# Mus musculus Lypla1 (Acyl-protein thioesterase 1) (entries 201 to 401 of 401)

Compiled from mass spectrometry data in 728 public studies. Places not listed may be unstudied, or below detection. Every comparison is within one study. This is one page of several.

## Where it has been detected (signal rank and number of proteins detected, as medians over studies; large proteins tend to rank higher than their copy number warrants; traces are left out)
- B cells — #1900 of 6000 (3 studies, 1300 to 3900)
- calvarial osteoblasts — #1700 of 4800 (1 study)
- cytotoxic T cells — #2000 of 6600 (5 studies, 1300 to 2400)
- LSK hematopoietic stem and progenitor cells — #970 of 1500 (1 study)
- Hoxb8-derived neutrophils — #1600 of 3900 (1 study)
- primary neurons — #2400 of 9200 (1 study)
- T-cell blasts — #1600 of 4100 (1 study)
- left atrium — #1800 of 5300 (2 studies, 1200 to 2400)
- pancreatic epithelial cells — #1800 of 5400 (1 study)
- immortalized bone marrow-derived macrophages — #1600 of 4300 (4 studies, 1300 to 2100)
- colon epithelial cells — #1700 of 4700 (5 studies, 1300 to 2700)
- cortical thymic epithelial cells — #1400 of 2900 (1 study)
- somites — #2200 of 7500 (1 study)
- Th2 cells — #2100 of 7200 (2 studies, 1900 to 2400)
- head — #1900 of 5800 (1 study)
- thalamus — #2400 of 8800 (1 study)
- embryonic fibroblasts — #1900 of 5500 (23 studies, middle half 1300 to 2300)
- spermatogonia — #2000 of 5900 (2 studies, 1800 to 2200)
- preCFU-E bone marrow progenitors — #1700 of 4400 (1 study)
- retinal progenitor cells — #1800 of 4700 (1 study)
- leukemia stem cells — #2000 of 6100 (2 studies, 1700 to 2300)
- inhibitory forebrain neurons — #1600 of 3800 (1 study)
- spermatocytes — #2200 of 7000 (1 study)
- granulosa cells — #1500 of 3200 (1 study)
- cortical astrocytes — #2100 of 6500 (1 study)
- lung neutrophils — #1700 of 4000 (2 studies, 1200 to 2200)
- liver-recruited macrophages — #1800 of 4600 (1 study)
- embryonic cerebral cortex — #2100 of 6200 (2 studies, 1600 to 2600)
- lens — #1500 of 3100 (2 studies, 1300 to 1700)
- anterior presomitic mesoderm — #2400 of 7500 (1 study)
- sperm — #1800 of 4200 (3 studies, 980 to 2000)
- RIL-175 cells — #1200 of 1900 (1 study)
- lung adenocarcinoma cells — #2100 of 5500 (1 study)
- EpH4 cells — #1200 of 1800 (1 study)
- cerebral cortex — #2200 of 6300 (11 studies, middle half 1900 to 2600)
- blood basophils — #1700 of 3700 (1 study)
- alveolar type 2 cells — #1700 of 3700 (1 study)
- bone marrow-derived dendritic cells — #1500 of 2900 (2 studies, 1200 to 1800)
- cerebrospinal fluid — #1400 of 2400 (2 studies, 1300 to 1500)
- LLC cells — #2100 of 5500 (1 study)
- NIH-3T3 cells — #1800 of 4300 (7 studies, 800 to 2600)
- back skin — #1700 of 3600 (1 study)
- osteoclasts — #1700 of 3400 (1 study)
- full-grown oocytes — #1600 of 3200 (2 studies, 820 to 2400)
- preMegE bone marrow progenitors — #1800 of 4200 (1 study)
- tail tendon — #1400 of 2300 (1 study)
- hippocampus — #1900 of 4500 (30 studies, middle half 1600 to 2500)
- blood plasma — #1400 of 2400 (1 study)
- mammary xenograft tumor (Homo sapiens with Mus musculus) — #2600 of 8100 (1 study)
- spinal cord macrophages — #2600 of 8400 (1 study)
- podocytes — #2500 of 7400 (1 study)
- aortic root — #1400 of 2400 (1 study)
- olfactory bulb — #2000 of 4800 (2 studies, 1500 to 2500)
- activated T cells — #1400 of 2300 (1 study)
- cultured microglia — #2500 of 7000 (1 study)
- striatum — #2200 of 5400 (6 studies, 1500 to 2900)
- B16 cells — #2300 of 5600 (1 study)
- dorsal root ganglion — #2700 of 7900 (3 studies, 2000 to 2800)
- pancreatic ductal adenocarcinoma xenograft (Homo sapiens with Mus musculus) — #1600 of 2800 (1 study)
- kidney medullary cells — #2000 of 4200 (1 study)
- lung tumor — #2200 of 5000 (2 studies)
- pancreatic cancer organoids — #2200 of 5100 (1 study)
- Pfa1 cells — #2000 of 4100 (1 study)
- lymph node T cells — #2600 of 7000 (1 study)
- posterior presomitic mesoderm — #2700 of 7400 (1 study)
- forebrain — #2800 of 7600 (1 study)
- RAW264.7 cells (Mus musculus with Streptococcus suis) — #1700 of 2800 (1 study)
- cultured hippocampal neurons — #2200 of 4400 (1 study)
- N9 microglia — #2600 of 6300 (1 study)
- neural stem cells — #2100 of 4000 (3 studies, 1300 to 2400)
- lung fibroblasts — #2800 of 7100 (1 study)
- bone marrow inflammatory monocytes — #2700 of 6700 (1 study)
- MEF cells — #2400 of 5100 (1 study)
- hippocampal CA pyramidal cell layer — #2100 of 3800 (1 study)
- medial prefrontal cortex — #1700 of 2400 (1 study)
- reticulocytes — #1700 of 2500 (1 study)
- cortical neurons — #2400 of 5200 (6 studies, 1500 to 3500)
- mesangial cells — #2000 of 3500 (1 study)
- glomerular endothelial cells — #2200 of 4000 (1 study)
- dentate gyrus granule cell layer — #2100 of 3700 (1 study)
- prefrontal cortex — #2600 of 5600 (4 studies, 1700 to 3100)
- cortical GFP-negative cells — #2000 of 3200 (1 study)
- Th17 cells — #2500 of 4600 (2 studies, 1200 to 3800)
- spinal cord neural stem cells — #2700 of 5400 (1 study)
- immortalized macrophages — #2600 of 4900 (1 study)
- spleen B cells — #2900 of 5900 (2 studies, 2100 to 3700)
- MH22a cells — #3000 of 6300 (1 study)
- bone marrow monocytes — #2400 of 4100 (1 study)
- MutuDC cells — #3000 of 6400 (1 study)
- cortico-hippocampal neurons — #2400 of 3800 (1 study)
- cortical neurons (Mus musculus with West Nile virus) — #2800 of 4800 (1 study)
- embryo head — #3500 of 7400 (1 study)
- liver sinusoidal endothelial cells — #3600 of 6500 (1 study)
- cancer-associated fibroblasts — #3500 of 5500 (1 study)
- blood myeloid cells — #4000 of 6000 (1 study)
- ML-1 cells — #4400 of 7100 (1 study)
- thoracic aorta — #4600 of 7900 (1 study)
- E0771 cells — #4200 of 6000 (1 study)
- hippocampal graft (Homo sapiens with Mus musculus) — #4800 of 7600 (1 study)

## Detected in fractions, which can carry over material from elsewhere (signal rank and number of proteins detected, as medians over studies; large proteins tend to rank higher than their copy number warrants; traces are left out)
- kidney, nuclear extract — #330 of 7200 (1 study)
- liver, nuclear extract — #500 of 6500 (1 study)
- skeletal muscle, soluble fraction — #360 of 3100 (1 study)
- kidney, mitochondria — #270 of 1600 (1 study)
- bone marrow, cytoplasm — #620 of 7300 (1 study)
- stem cells, chromatin — #480 of 4300 (1 study)
- Melan-A cells, extracellular vesicles — #220 of 830 (1 study)
- kidney tubular epithelial cells, mitochondria — #290 of 1400 (1 study)
- heart, mitochondria — #290 of 1400 (3 studies, 280 to 390)
- brown adipose tissue, mitochondria — #400 of 2600 (2 studies, 280 to 520)
- brain microvessels, microvascular fragments — #770 of 9100 (1 study)
- liver, cytoplasm — #750 of 6600 (1 study)
- lung, extracellular vesicles — #600 of 3600 (1 study)
- liver, membranes — #610 of 3500 (1 study)
- brain, mitochondria — #460 of 1900 (1 study)
- liver, mitochondria — #520 of 2300 (4 studies, 370 to 620)
- intestinal organoids, mitochondria — #580 of 2700 (1 study)
- bone marrow, membranes — #1200 of 8500 (1 study)
- gonadal white adipocytes, culture medium — #1300 of 6900 (1 study)
- C2C12 cells, cytoplasm — #1300 of 6900 (1 study)
- bone marrow neutrophils, neutrophil extracellular traps — #1100 of 4600 (1 study)
- cancer-associated fibroblasts, culture medium — #1000 of 3400 (1 study)
- embryonic stem cells, nucleus — #1100 of 4200 (1 study)
- small intestinal epithelial cells, membranes — #1400 of 6400 (1 study)
- embryonic stem cells, chromatin — #1600 of 7900 (1 study)
- lung, nuclear extract — #1600 of 7400 (1 study)
- striatum, synaptosomes — #1700 of 7800 (1 study)
- heart, membranes — #1400 of 4900 (1 study)
- cerebral cortex, synaptosomes — #1800 of 8100 (1 study)
- cerebral cortex, cytosol — #1800 of 8200 (1 study)
- hippocampus, cytosol — #2000 of 7800 (1 study)
- hippocampus, synaptosomes — #1800 of 6600 (2 studies, 1400 to 2300)

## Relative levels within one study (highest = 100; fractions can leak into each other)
- left ventricle 100, right ventricle 71, left atrium 37, right atrium 33
- kidney 100, thymus 33, spleen 23, lung 14
- microglia 100, BV-2 cells 51, cultured microglia 23
- kidney 100, liver 71, brain 17
- skeletal muscle 100, heart 90, liver 90, kidney 68, down to lung 22
- dorsal spinal cord 100, sciatic nerve 97, paw skin 77, dorsal root ganglion 43
- fractions of neural stem cells: cytosol 100, whole 54, nucleus 15
- fractions of 4T1 cells: motile vesicles 100, blebbisomes 74, large extracellular vesicles 39, 2800 g pellet 38, down to small extracellular vesicles 26

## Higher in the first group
- trametinib plus nintedanib (3 days) vs untreated [secreted proteins in concentrated culture supernatant of mouse 9091 pancreatic cancer cells]: 1.6× (n=3)
- trametinib plus nintedanib (7 days) vs untreated [secreted proteins in concentrated culture supernatant of mouse 9091 pancreatic cancer cells]: 1.6× (n=3)
- Lamp2a knockout vs wild type [cortex and hippocampus of mouse brain]: 1.7× (n=3)
- 4 weeks vs 1 week of age [brain of C57BL/6J mice]: 1.7× (n=9)
- day 3 vs day 0 of reprogramming, CYLD-deficient [mouse embryonic fibroblasts and early iPSC colonies during reprogramming with Yamanaka factors]: 1.5× (n=3)
- medium from Atg7 knockout adipocytes vs medium from wild type adipocytes, both on high-fat diet [medium conditioned for 24 h by gonadal white adipose tissue adipocytes from high-fat-diet-fed mice]: 1.9× (n=4)
- differentiated enterocyte-like state (Wnt inhibition with IWP-2) vs crypt-like state (Wnt stimulation with CHIR99021) [mini-gut organoids grown from mouse Lgr5+ intestinal stem cells in Matrigel]: 2.3× (n=3)
- differentiated (Wnt inhibition, IWP-2) vs crypt-like (Wnt stimulation, CHIR99021) [mini-gut organoids grown in Matrigel from mouse Lgr5+ intestinal stem cells]: 2.3× (n=3)
- 4 weeks vs 1 week of age [kidney of C57BL/6J mice]: 2.7× (n=10)
- 4 weeks vs 1 week of age [liver of C57BL/6J mice]: 1.8× (n=10)
- Nedd4-2 conditional knockout vs control, both on vehicle food [lungs of adult mice with doxycycline-inducible Nedd4-2 deletion in lung epithelial cells and littermate controls]: 1.5× (n=8)
- IgE, IL-4 and IL-33 vs untreated [cultured primary mouse mast cells]: 1.6× (n=4)
- 4F mini-oocytes (day 21) vs in vivo fully grown oocytes [oocyte-like cells (mini-oocytes) induced in culture from mouse embryonic stem cells vs fully grown oocytes collected from ovaries of mice]: 2.3× (n=3)
- 24 h 2D culture of primary hepatocytes vs whole liver [primary hepatocytes isolated from liver of adult male C57BL/6NTac mice and 2D-cultured vs liver of adult male C57BL/6NTac mice]: 2.2× (n=8)
- 14-week-old vs 4-week-old females [sciatic nerve of C57BL/6J mice]: 1.5× (n=3)
- retinoic acid (36 h) vs untreated [in vitro cultured undifferentiated spermatogonia from mouse testis]: 1.4× (n=3)
- 4 weeks vs 1 week of age [spleen of C57BL/6J mice]: 1.5× (n=10)
- cold (5 °C) vs thermoneutral (30 °C), 3 weeks [subcutaneous white adipose tissue of male C57BL/6J mice]: 1.7× (n=5)

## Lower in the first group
- LPS + IL-4 stimulation vs naive [primary B cells from mouse lymph nodes, activated in culture]: 2.4× (n=3)
- blastocyst vs full-grown oocyte [blastocysts from C57BL/6J female x PWK/PhJ male mice, cultured in vitro from 8-cell embryos vs full-grown oocytes of C57BL/6J female mice]: 2.7× (n=2)
- wild-type C. rodentium-attached cells (6 dpi) vs uninfected [EpCAM+ colonic epithelial cells sorted from distal colon of C57BL/6 mice]: 1.7× (n=3)
- CRM12 C. rodentium-attached cells (6 dpi) vs uninfected [EpCAM+ colonic epithelial cells sorted from distal colon of C57BL/6 mice]: 1.6× (n=3)
- CYLD-deficient vs wild-type, day 4 of reprogramming [mouse embryonic fibroblasts and early iPSC colonies during reprogramming with Yamanaka factors]: 1.7× (n=3)
- Lonp1 siRNA knockdown (48 h) vs non-targeting siRNA [immortalized mouse embryonic fibroblasts]: 1.5× (n=3)
- Lonp1 siRNA knockdown vs non-targeting siRNA, both in Clpp knockout cells [immortalized mouse embryonic fibroblasts]: 1.5× (n=3)
- 8 weeks high-fat diet vs 8 weeks regular chow [epididymal visceral white adipose tissue of mice]: 3.7× (n=5)
- 4 weeks high-fat diet then 4 weeks chow vs 8 weeks regular chow [epididymal visceral white adipose tissue of mice]: quantified only in chow 8 wk (n=5)
- intermittent time-restricted feeding vs ad libitum feeding, in Bdh1 knockout [mitochondria isolated from hearts of mice]: 2.2× (n=5)
- Mterf4 knockout vs control [Percoll-purified mitochondria from hearts of mice]: 1.5× (n=4)
- wild-type Citrobacter rodentium infection vs uninfected [intestinal epithelial cells isolated from the colon of mice]: 1.6× (n=2)
- unilateral ureteral obstruction vs sham operation [kidney of adult mice]: 4.2× (n=5)
- DEN-induced tumor vs saline-treated liver [mitochondria isolated from liver of adult C3H/HeJ mice]: 1.6× (n=8)
- DEN-induced tumor vs nontumor tissue of DEN-treated mice [mitochondria isolated from liver of adult C3H/HeJ mice]: 2.4× (n=9)
- Apc/Smad4 intestinal cancer cachexia vs wild-type littermates, females [liver of C57BL/6N-background mice]: 1.3× (n=2)
- SEKI melanoma xenograft cachexia vs tumour-free controls, females [liver of BALB/c nude mice]: 1.4× (n=2)
- CCl4 vs olive oil control [liver of male C57BL/6 mice]: 1.4× (n=3)
- pirfenidone vs vehicle in Nedd4-2 conditional knockout mice [lungs of adult mice with doxycycline-inducible Nedd4-2 deletion in lung epithelial cells and littermate controls]: 1.7× (n=8)
- osmotic stress (sucrose 450 mosm/L, 24 h) vs control medium, both mock transfected [mouse embryonic fibroblast (MEF) cells]: 2× (n=5)
- osmotic stress (sucrose 450 mosm/L, 24 h) vs control medium, both Bpgm knockdown [mouse embryonic fibroblast (MEF) cells]: 1.5× (n=5)
- anoxia vs normoxia, both in stiff collagen matrix [NIH 3T3 mouse fibroblasts embedded in 3D collagen type I matrices]: 1.6× (n=3)
- old vs young [back skin of mice]: 3.1× (n=4)

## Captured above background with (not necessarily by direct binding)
- BIN1 isoform 1-TurboID vs cytosolic TurboID proximity labeling [streptavidin pull-downs of TurboID-biotinylated proteins from mouse N2a neuroblastoma cells stably expressing TurboID, labelled with 50 µM biotin for 30 min]: 3.4× (n=3)

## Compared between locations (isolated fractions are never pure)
- MoVes vs small EVs [extracellular vesicles from mouse 4T1 breast cancer cells]: 4.1× higher (n=3)
- MoVes vs large EVs [extracellular vesicles from mouse 4T1 breast cancer cells]: 2.2× higher (n=3)
- CD11b-high vs CD11b-low precursors, both from control mice [Mus musculus bone marrow monocytes]: 1.7× higher (n=4)
- cTECs vs mTECs [Mus musculus]: 1.4× higher (n=3)
- dorsal spinal cord vs dorsal root ganglia [Mus musculus]: 2.4× higher (n=6)
- kidney vs brain [Mus musculus]: 5.1× higher (n=2)
- kidney vs brain [Mus musculus]: 5.9× higher (n=2)
- kidney vs liver, ZT7 [Mus musculus nuclear extract]: 1.9× higher (n=3)
- left atrium vs left ventricle [heart tissue of mice]: 2.6× lower (n=3)
- liver vs heart [Mus musculus mitochondria]: 3.6× higher (n=5)
- liver vs brain [Mus musculus]: 4.2× higher (n=2)
- lung vs kidney [Mus musculus]: 7.8× lower (n=3)
- lung vs liver, ZT7 [Mus musculus nuclear extract]: 2.9× lower (n=3)
- lung vs liver, ZT10 [Mus musculus nuclear extract]: 7.6× lower (n=3)
- nucleus vs whole cell input [mouse neural stem cells]: 3.7× lower (n=4)
- nucleus vs cytosol [mouse neural stem cells]: 6.7× lower (n=4)
- outer nuclear layer vs photoreceptor segments, in control mice [Mus musculus]: 1.7× lower (n=6)
- right atrium vs right ventricle [heart tissue of mice]: 2.1× lower (n=3)
- TIS vs parental cell lysate [Mus musculus T-cell blasts]: 2× higher (n=3)
- TIS vs parental cell lysate [Mus musculus T-cell blasts]: 2.3× higher (n=3)